**B2M – Beta-2-microglobulin in Gallus gallus [P21611]**

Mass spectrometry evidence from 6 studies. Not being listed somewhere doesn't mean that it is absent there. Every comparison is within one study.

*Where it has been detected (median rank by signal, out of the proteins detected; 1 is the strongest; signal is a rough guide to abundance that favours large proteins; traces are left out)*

blood plasma — #140 of 660 (1 study)
bursa of Fabricius (Gallus gallus with Reticuloendotheliosis virus) — #1500 of 5600 (1 study)
liver — #1500 of 5300 (1 study)

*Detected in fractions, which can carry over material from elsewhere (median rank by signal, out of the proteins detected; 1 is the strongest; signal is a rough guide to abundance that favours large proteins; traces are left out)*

pectoralis major muscle, sarcoplasmic reticulum — #240 of 1700 (1 study)

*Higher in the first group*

severe necrotic enteritis vs control — blood plasma of broiler chickens — 1.6x (n=9)

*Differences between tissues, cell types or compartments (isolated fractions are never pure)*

migrasomes (collagen) vs cell body — Gallus gallus embryo cells — 3.9x higher (n=3)